# Sus scrofa EEF1A, Elongation factor 1-alpha [Q0PY11]

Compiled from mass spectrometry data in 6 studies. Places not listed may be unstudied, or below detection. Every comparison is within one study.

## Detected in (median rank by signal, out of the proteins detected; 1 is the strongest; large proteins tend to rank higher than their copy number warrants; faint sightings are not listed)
• granulosa cells | #41 of 4300 (1 study)
• bladder urothelium | #100 of 490 (1 study)

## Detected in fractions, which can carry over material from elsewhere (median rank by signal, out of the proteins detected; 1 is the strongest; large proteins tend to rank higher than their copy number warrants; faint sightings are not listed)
• stomach, extracellular matrix | #28 of 560 (1 study)
• seminal plasma, extracellular vesicles | #110 of 1700 (3 studies, 75 to 180)